**SAMD10 Sterile alpha motif domain-containing protein 10, Homo sapiens**

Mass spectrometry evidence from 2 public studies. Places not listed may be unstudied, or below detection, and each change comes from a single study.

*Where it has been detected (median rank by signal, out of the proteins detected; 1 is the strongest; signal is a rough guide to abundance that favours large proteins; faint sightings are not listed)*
  SK-MEL-28 cells; no. 7400 of 11000 (1 study)

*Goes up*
  human KOLF2.1J iPSCs differentiated into neurons in culture; day 10 of neuronal differentiation vs undifferentiated iPSCs: 2.3× (n=5)
  human KOLF2.1J iPSCs differentiated into neurons in culture; day 14 of neuronal differentiation vs undifferentiated iPSCs: 3.8× (n=5)
  human KOLF2.1J iPSCs differentiated into neurons in culture; day 21 of neuronal differentiation vs undifferentiated iPSCs: 6.2× (n=5)
  human KOLF2.1J iPSCs differentiated into neurons in culture; day 28 of neuronal differentiation vs undifferentiated iPSCs: 6.3× (n=5)